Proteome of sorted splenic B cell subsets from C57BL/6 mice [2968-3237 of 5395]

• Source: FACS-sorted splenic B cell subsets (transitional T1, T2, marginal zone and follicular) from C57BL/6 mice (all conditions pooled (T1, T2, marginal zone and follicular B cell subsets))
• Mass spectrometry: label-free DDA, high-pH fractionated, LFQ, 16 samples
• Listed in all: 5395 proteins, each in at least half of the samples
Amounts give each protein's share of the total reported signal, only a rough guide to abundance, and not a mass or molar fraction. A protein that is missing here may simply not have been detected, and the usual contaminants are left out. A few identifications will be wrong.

rank	gene_name	accession	description	abundance (ppm)
2968	Polm	Q9JIW4	DNA-directed DNA/RNA polymerase mu	23
2969	Tprg1l	Q9DBS2	Tumor protein p63-regulated gene 1-like protein	23
2970	Ppp1r9b	Q6R891	Neurabin-2	23
2971	Tm9sf4	Q8BH24	Transmembrane 9 superfamily member 4	23
2972	Pithd1	Q8BWR2	PITH domain-containing protein 1	23
2973	Gyg1	Q9R062	Glycogenin-1	23
2974	Rsbn1l	D3Z0K6	Round spermatid basic protein 1-like	23
2975	Naa25	Q8BWZ3	N-alpha-acetyltransferase 25, NatB auxiliary subunit	23
2976	Mrpl1	Q99N96	Large ribosomal subunit protein uL1m	23
2977	Satb1	Q60611	DNA-binding protein SATB1	23
2978	Sike1	Q9CPR7	Suppressor of IKBKE 1	23
2979	Pex14	Q9R0A0	Peroxisomal membrane protein PEX14	23
2980	Tmem11	Q8BK08	Transmembrane protein 11, mitochondrial	23
2981	Clip1	Q922J3	CAP-Gly domain-containing linker protein 1	23
2982	Pank4	Q80YV4	4'-phosphopantetheine phosphatase	23
2983	Tut7	Q5BLK4	Terminal uridylyltransferase 7	23
2984	Mrps30	Q9D0G0	Large ribosomal subunit protein mL65	23
2985	Mef2c	Q8CFN5	Myocyte-specific enhancer factor 2C	23
2986	Ufsp2	Q99K23	Ufm1-specific protease 2	23
2987	Ints11	Q9CWS4	Integrator complex subunit 11	23
2988	Arid3a	Q62431	AT-rich interactive domain-containing protein 3A	23
2989	Khnyn	Q80U38	Protein KHNYN	23
2990	Chmp2a	Q9DB34	Charged multivesicular body protein 2a	23
2991	Prcc	Q9EQC8	Papillary Renal Cell carcinoma (Translocation-associated)	23
2992	Jpt2	Q6PGH2	Jupiter microtubule associated homolog 2	23
2993	Washc1	Q8VDD8	WASH complex subunit 1	23
2994	Irf2bp2	E9Q1P8	Interferon regulatory factor 2-binding protein 2	23
2995	Mob3a	Q8BSU7	MOB kinase activator 3A	23
2996	Zmym2	Q9CU65	Zinc finger MYM-type protein 2	23
2997	Epsti1	Q8VDI1	Epithelial-stromal interaction protein 1	23
2998	Npc2	Q9Z0J0	NPC intracellular cholesterol transporter 2	23
2999	Hectd3	Q3U487	E3 ubiquitin-protein ligase HECTD3	23
3000	Mcm3ap	Q9WUU9	Germinal-center associated nuclear protein	23
3001	Gtf2e1	Q9D0D5	General transcription factor IIE subunit 1	23
3002	Prkce	P16054	Protein kinase C epsilon type	23
3003	Chp1	P61022	Calcineurin B homologous protein 1	23
3004	Mrpl4	Q9DCU6	Large ribosomal subunit protein uL4m	23
3005	Zbp1	Q9QY24	Z-DNA-binding protein 1	23
3006	Yeats4	Q9CR11	YEATS domain-containing protein 4	23
3007	Faim	Q9WUD8	Fas apoptotic inhibitory molecule 1	23
3008	Timm17b	Q9Z0V7	Mitochondrial import inner membrane translocase subunit Tim17-B	23
3009	Thoc3	Q8VE80	THO complex subunit 3	23
3010	Serinc3	Q9QZI9	Serine incorporator 3	23
3011	Cblb	Q3TTA7	E3 ubiquitin-protein ligase CBL-B	23
3012	Il4i1	O09046	L-amino-acid oxidase	23
3013	Exoc5	Q3TPX4	Exocyst complex component 5	23
3014	Gphn	Q8BUV3	Gephyrin	23
3015	Nip7	Q9CXK8	60S ribosome subunit biogenesis protein NIP7 homolog	23
3016	Fhit	O89106	Bis(5'-adenosyl)-triphosphatase	23
3017	Mrpl11	Q9CQF0	Large ribosomal subunit protein uL11m	23
3018	Znf143	O70230	Zinc finger protein 143	23
3019	Pitpnb	P53811	Phosphatidylinositol transfer protein beta isoform	23
3020	Gfm2	Q8R2Q4	Ribosome-releasing factor 2, mitochondrial	23
3021	Cep135	Q6P5D4	Centrosomal protein of 135 kDa	23
3022	Igf2r	Q07113	Cation-independent mannose-6-phosphate receptor	23
3023	Arl8b	Q9CQW2	ADP-ribosylation factor-like protein 8B	22
3024	Taf9	Q8VI33	Transcription initiation factor TFIID subunit 9	22
3025	Mrpl13	Q9D1P0	Large ribosomal subunit protein uL13m	22
3026	Ddx50	Q99MJ9	ATP-dependent RNA helicase DDX50	22
3027	Prune1	Q8BIW1	Exopolyphosphatase PRUNE1	22
3028	Zc3h13	E9Q784	Zinc finger CCCH domain-containing protein 13	22
3029	Tprkb	Q8QZZ7	EKC/KEOPS complex subunit Tprkb	22
3030	Rabgap1	A2AWA9	Rab GTPase-activating protein 1	22
3031	Atxn3	Q9CVD2	Ataxin-3	22
3032	Dlgap4	B1AZP2	Disks large-associated protein 4	22
3033	Dennd5b	A2RSQ0	DENN domain-containing protein 5B	22
3034	Cops8	Q8VBV7	COP9 signalosome complex subunit 8	22
3035	Polr1c	P52432	DNA-directed RNA polymerases I and III subunit RPAC1	22
3036	Usp48	Q3V0C5	Ubiquitin carboxyl-terminal hydrolase 48	22
3037	Gabpb1	Q00420	GA-binding protein subunit beta-1	22
3038	Brpf1	B2RRD7	Peregrin	22
3039	Ccz1	Q8C1Y8	Vacuolar fusion protein CCZ1 homolog	22
3040	Engase	Q8BX80	Cytosolic endo-beta-N-acetylglucosaminidase	22
3041	Mgst1	Q91VS7	Microsomal glutathione S-transferase 1	22
3042	Rpf2	Q9JJ80	Ribosome production factor 2 homolog	22
3043	Cactin	Q9CS00	Splicing factor Cactin	22
3044	Mcat	Q8R3F5	Malonyl-CoA-acyl carrier protein transacylase, mitochondrial	22
3045	Rrp8	Q9DB85	Ribosomal RNA-processing protein 8	22
3046	Anapc4	Q91W96	Anaphase-promoting complex subunit 4	22
3047	Srek1	Q8BZX4	Splicing regulatory glutamine/lysine-rich protein 1	22
3048	Mrrf	Q9D6S7	Ribosome-recycling factor, mitochondrial	22
3049	Acsl4	Q9QUJ7	Long-chain-fatty-acid--CoA ligase 4	22
3050	Kin	Q8K339	DNA/RNA-binding protein KIN17	22
3051	Ldah	Q8BVA5	Lipid droplet-associated hydrolase	22
3052	Sord	Q64442	Sorbitol dehydrogenase	22
3053	Glb1	P23780	Beta-galactosidase	22
3054	Mob2	Q8VI63	MOB kinase activator 2	22
3055	Rpl22l1	Q9D7S7	Ribosomal protein eL22-like 1	22
3056	Nubp2	Q9R061	Cytosolic Fe-S cluster assembly factor NUBP2	22
3057	Map2k3	O09110	Dual specificity mitogen-activated protein kinase kinase 3	22
3058	Map3k5	O35099	Mitogen-activated protein kinase kinase kinase 5	22
3059	Rab24	P35290	Ras-related protein Rab-24	22
3060	Tmx4	Q8C0L0	Thioredoxin-related transmembrane protein 4	22
3061	Pars2	Q8CFI5	Probable proline--tRNA ligase, mitochondrial	22
3062	Scrib	Q80U72	Protein scribble homolog	22
3063	Chchd2	Q9D1L0	Coiled-coil-helix-coiled-coil-helix domain-containing protein 2	22
3064	Lsm2	O35900	U6 snRNA-associated Sm-like protein LSm2	22
3065	Inpp1	P49442	Inositol polyphosphate 1-phosphatase	22
3066	Wdr55	Q9CX97	WD repeat-containing protein 55	22
3067	Ppm1f	Q8CGA0	Protein phosphatase 1F	22
3068	Mtnd1	P03888	NADH-ubiquinone oxidoreductase chain 1	22
3069	Srpk1	O70551	SRSF protein kinase 1	22
3070	Dars2	Q8BIP0	Aspartate--tRNA ligase, mitochondrial	22
3071	Ubr7	Q8BU04	Putative E3 ubiquitin-protein ligase UBR7	22
3072	Galt	Q03249	Galactose-1-phosphate uridylyltransferase	22
3073	Exoc3	Q6KAR6	Exocyst complex component 3	22
3074	Pcyt2	Q922E4	Ethanolamine-phosphate cytidylyltransferase	22
3075	Odf2	A3KGV1	Outer dense fiber protein 2	22
3076	Ttc1	Q91Z38	Tetratricopeptide repeat protein 1	22
3077	Zbtb7a	O88939	Zinc finger and BTB domain-containing protein 7A	22
3078	Atg7	Q9D906	Ubiquitin-like modifier-activating enzyme ATG7	22
3079	Eif2s3y	Q9Z0N2	Eukaryotic translation initiation factor 2 subunit 3, Y-linked	22
3080	Shc1	P98083	SHC-transforming protein 1	22
3081	Rrs1	Q9CYH6	Ribosome biogenesis regulatory protein homolog	22
3082	Imp4	Q8VHZ7	U3 small nucleolar ribonucleoprotein protein IMP4	22
3083	Trim5	E9PV98	Tripartite motif-containing 5	22
3084	Sde2	Q8K1J5	Splicing regulator SDE2	22
3085	Eif2b1	Q99LC8	Translation initiation factor eIF2B subunit alpha	22
3086	Ppp1r2	Q9DCL8	Protein phosphatase inhibitor 2	22
3087	Psmf1	Q8BHL8	Proteasome inhibitor PI31 subunit	22
3088	Trappc3	O55013	Trafficking protein particle complex subunit 3	22
3089	Hdac3	O88895	Histone deacetylase 3	22
3090	Ado	Q6PDY2	2-aminoethanethiol dioxygenase	22
3091	Kmt2a	P55200	Histone-lysine N-methyltransferase 2A	21
3092	Polr2d	Q9D7M8	DNA-directed RNA polymerase II subunit RPB4	21
3093	Vps72	Q62481	Vacuolar protein sorting-associated protein 72 homolog	21
3094	Tapbpl	Q8VD31	Tapasin-related protein	21
3095	Vkorc1l1	Q6TEK5	Vitamin K epoxide reductase complex subunit 1-like protein 1	21
3096	Nadk2	Q8C5H8	NAD kinase 2, mitochondrial	21
3097	Kyat3	Q71RI9	Kynurenine--oxoglutarate transaminase 3	21
3098	Iqgap2	Q3UQ44	Ras GTPase-activating-like protein IQGAP2	21
3099	Camk1d	Q8BW96	Calcium/calmodulin-dependent protein kinase type 1D	21
3100	Mad2l1	Q9Z1B5	Mitotic spindle assembly checkpoint protein MAD2A	21
3101	Znf740	Q6NZQ6	Zinc finger protein 740	21
3102	Ercc2	O08811	General transcription and DNA repair factor IIH helicase subunit XPD	21
3103	Aim2	Q91VJ1	Interferon-inducible protein AIM2	21
3104	Pecam1	Q08481	Platelet endothelial cell adhesion molecule	21
3105	Mov10	P23249	Putative helicase MOV-10	21
3106	Upf3b	Q3ULL6	UPF3 regulator of nonsense transcripts homolog B (yeast)	21
3107	Abitram	Q80ZQ9	Protein Abitram	21
3108	LRWD1	Q8BUI3	Leucine-rich repeat and WD repeat-containing protein 1	21
3109	Rdh11	Q9QYF1	Retinol dehydrogenase 11	21
3110	Gsr	P47791	Glutathione reductase, mitochondrial	21
3111	Nfatc2	Q60591	Nuclear factor of activated T-cells, cytoplasmic 2	21
3112	Ppm1b	P36993	Protein phosphatase 1B	21
3113	Atp6v1d	P57746	V-type proton ATPase subunit D	21
3114	Etnk1	Q9D4V0	Ethanolamine kinase 1	21
3115	Mrpl19	Q9D338	Large ribosomal subunit protein bL19m	21
3116	Reep5	Q60870	Receptor expression-enhancing protein 5	21
3117	Clec2d	Q91V08	C-type lectin domain family 2 member D	21
3118	Trappc4	Q9ES56	Trafficking protein particle complex subunit 4	21
3119	Btla	Q7TSA3	B- and T-lymphocyte attenuator	21
3120	Mrps26	Q80ZS3	Small ribosomal subunit protein mS26	21
3121	Tmem30a	Q8VEK0	Cell cycle control protein 50A	21
3122	Mtch1	Q791T5	Mitochondrial carrier homolog 1	21
3123	Stard5	Q9EPQ7	StAR-related lipid transfer protein 5	21
3124	Xpot	Q9CRT8	Exportin-T	21
3125	Dennd1c	Q8CFK6	DENN domain-containing protein 1C	21
3126	Brd9	Q3UQU0	Bromodomain-containing protein 9	21
3127	Txndc17	Q9CQM5	Thioredoxin domain-containing protein 17	21
3128	Wdr6	Q99ME2	tRNA (34-2'-O)-methyltransferase regulator WDR6	21
3129	Trim14	Q8BVW3	Tripartite motif-containing protein 14	21
3130	Dhx58	Q99J87	ATP-dependent RNA helicase DHX58	21
3131	Jagn1	Q5XKN4	Protein jagunal homolog 1	21
3132	Ccdc9	Q8VC31	Coiled-coil domain-containing protein 9	21
3133	Suds3	Q8BR65	Sin3 histone deacetylase corepressor complex component SDS3	21
3134	Syne2	Q6ZWQ0	Nesprin-2	21
3135	Gk	Q64516	Glycerol kinase	21
3136	Wbp2	P97765	WW domain-binding protein 2	21
3137	Oga	Q9EQQ9	Protein O-GlcNAcase	21
3138	Acad10	Q8K370	Acyl-CoA dehydrogenase family member 10	21
3139	Sh3glb2	Q8R3V5	Endophilin-B2	21
3140	Fbxo38	Q8BMI0	F-box only protein 38	21
3141	Rrp7a	Q9D1C9	Ribosomal RNA-processing protein 7 homolog A	21
3142	Tubb2b	Q9CWF2	Tubulin beta-2B chain	21
3143	Anxa2	P07356	Annexin A2	21
3144	Mrpl16	Q99N93	Large ribosomal subunit protein uL16m	21
3145	Bsg	P18572	Basigin	21
3146	Dut	Q9CQ43	Deoxyuridine 5'-triphosphate nucleotidohydrolase	20
3147	Dnajc5	P60904	DnaJ homolog subfamily C member 5	20
3148	Chd1l	Q9CXF7	Chromodomain-helicase-DNA-binding protein 1-like	20
3149	Mak16	Q8BGS0	Protein MAK16 homolog	20
3150	Phf14	Q9D4H9	PHD finger protein 14	20
3151	Timm23	Q9WTQ8	Mitochondrial import inner membrane translocase subunit Tim23	20
3152	Ate1	Q9Z2A5	Arginyl-tRNA--protein transferase 1	20
3153	Ebp	P70245	3-beta-hydroxysteroid-Delta(8),Delta(7)-isomerase	20
3154	Dyrk1a	Q61214	Dual specificity tyrosine-phosphorylation-regulated kinase 1A	20
3155	Tmem87a	Q8BXN9	Transmembrane protein 87A	20
3156	Ezh1	P70351	Histone-lysine N-methyltransferase EZH1	20
3157	Grwd1	Q810D6	Glutamate-rich WD repeat-containing protein 1	20
3158	Actr5	Q80US4	Actin-related protein 5	20
3159	Clpx	Q9JHS4	ATP-dependent clpX-like chaperone, mitochondrial	20
3160	Tbcel	Q8C5W3	Tubulin-specific chaperone cofactor E-like protein	20
3161	Rubcn	Q80U62	Run domain Beclin-1-interacting and cysteine-rich domain-containing protein	20
3162	Eipr1	Q8K0G5	EARP and GARP complex-interacting protein 1	20
3163	Sh3bgrl	Q9JJU8	Adapter Sh3bgrl	20
3164	Lpcat3	Q91V01	Lysophospholipid acyltransferase 5	20
3165	Zmynd11	Q8R5C8	Zinc finger MYND domain-containing protein 11	20
3166	Enoph1	Q8BGB7	Enolase-phosphatase E1	20
3167	Apoo	Q9DCZ4	MICOS complex subunit Mic26	20
3168	Ncaph	Q8C156	Condensin complex subunit 2	20
3169	Git1	Q68FF6	ARF GTPase-activating protein GIT1	20
3170	Ubxn4	Q8VCH8	UBX domain-containing protein 4	20
3171	Rplp1	P47955	Large ribosomal subunit protein P1	20
3172	Eral1	Q9CZU4	GTPase Era, mitochondrial	20
3173	Odr4	Q4PJX1	Protein odr-4 homolog	20
3174	Pdzd8	B9EJ80	PDZ domain-containing protein 8	20
3175	Zbtb8os	Q505B7	Protein archease	20
3176	Ndrg3	Q9QYF9	Protein NDRG3	20
3177	Trpv2	Q9WTR1	Transient receptor potential cation channel subfamily V member 2	20
3178	Gnpnat1	Q9JK38	Glucosamine 6-phosphate N-acetyltransferase	20
3179	Mmut	P16332	Methylmalonyl-CoA mutase, mitochondrial	20
3180	Twf1	Q91YR1	Twinfilin-1	20
3181	Tgtp1/Tgtp2	Q62293	T-cell-specific guanine nucleotide triphosphate-binding protein 1	20
3182	Prim1	P20664	DNA primase small subunit	20
3183	Rexo2	Q9D8S4	Oligoribonuclease, mitochondrial	20
3184	Ctsd	P18242	Cathepsin D	20
3185	Taf10	Q8K0H5	Transcription initiation factor TFIID subunit 10	20
3186	Cops7a	Q9CZ04	COP9 signalosome complex subunit 7a	20
3187	Vps26c	O35075	Vacuolar protein sorting-associated protein 26C	20
3188	Kpna6	O35345	Importin subunit alpha-7	20
3189	Cmah	Q61419	Cytidine monophosphate-N-acetylneuraminic acid hydroxylase	20
3190	Pole3	Q9JKP7	DNA polymerase epsilon subunit 3	20
3191	Erbin	Q80TH2	Erbin	20
3192	Tbpl1	P62340	TATA box-binding protein-like 1	20
3193	Actr8	Q8R2S9	Actin-related protein 8	20
3194	Mier1	Q5UAK0	Mesoderm induction early response protein 1	20
3195	Fdps	Q920E5	Farnesyl pyrophosphate synthase	20
3196	Ncln	Q8VCM8	BOS complex subunit NCLN	20
3197	Ubqln4	Q99NB8	Ubiquilin-4	20
3198	Cd47	Q61735	Leukocyte surface antigen CD47	20
3199	Exoc8	Q6PGF7	Exocyst complex component 8	20
3200	Ptms	Q9D0J8	Parathymosin	20
3201	Pno1	Q9CPS7	RNA-binding protein PNO1	20
3202	Iba57	Q8CAK1	Iron-sulfur cluster assembly factor IBA57, mitochondrial	20
3203	Irak3	Q8K4B2	Interleukin-1 receptor-associated kinase 3	20
3204	Otud4	B2RRE7	OTU domain-containing protein 4	20
3205	P01654	P01654	Ig kappa chain V-III region PC 2880/PC 1229	20
3206	Srpk2	O54781	SRSF protein kinase 2	20
3207	Rxrb	P28704	Retinoic acid receptor RXR-beta	20
3208	Ampd2	Q9DBT5	AMP deaminase 2	20
3209	Zw10	O54692	Centromere/kinetochore protein zw10 homolog	20
3210	Slc1a5	P51912	Neutral amino acid transporter B(0)	20
3211	Traf2	P39429	TNF receptor-associated factor 2	20
3212	Sephs2	P97364	Selenide, water dikinase 2	19
3213	Meaf6	Q2VPQ9	Chromatin modification-related protein MEAF6	19
3214	Mtif2	Q91YJ5	Translation initiation factor IF-2, mitochondrial	19
3215	Setx	A2AKX3	Probable helicase senataxin	19
3216	Vma22	Q8VE99	Vacuolar ATPase assembly protein VMA22	19
3217	Usp8	Q80U87	Ubiquitin carboxyl-terminal hydrolase 8	19
3218	Pigk	Q9CXY9	GPI-anchor transamidase	19
3219	Nxt1	Q9QZV9	NTF2-related export protein 1	19
3220	Cltb	Q6IRU5	Clathrin light chain B	19
3221	Clcc1	Q99LI2	Chloride channel CLIC-like protein 1	19
3222	Hmbs	P22907	Porphobilinogen deaminase	19
3223	Mrpl45	Q9D0Q7	Large ribosomal subunit protein mL45	19
3224	Ppip5k2	Q6ZQB6	Inositol hexakisphosphate and diphosphoinositol-pentakisphosphate kinase 2	19
3225	Leng8	Q8CBY3	Leukocyte receptor cluster member 8 homolog	19
3226	Mtnd5	P03921	NADH-ubiquinone oxidoreductase chain 5	19
3227	Ehmt2	Q9Z148	Histone-lysine N-methyltransferase EHMT2	19
3228	Tmem254	P0DN89	Transmembrane protein 254	19
3229	Rbm7	Q9CQT2	RNA-binding protein 7	19
3230	Snapin	Q9Z266	SNARE-associated protein Snapin	19
3231	Sp2	Q9D2H6	Transcription factor Sp2	19
3232	Mrps35	Q8BJZ4	Small ribosomal subunit protein mS35	19
3233	Smc1b	Q920F6	Structural maintenance of chromosomes protein 1B	19
3234	Gale	Q8R059	UDP-glucose 4-epimerase	19
3235	Nsd1	O88491	Histone-lysine N-methyltransferase, H3 lysine-36 specific	19
3236	Nemp1	Q6ZQE4	Nuclear envelope integral membrane protein 1	19
3237	Khdc4	Q3TCX3	KH homology domain-containing protein 4	19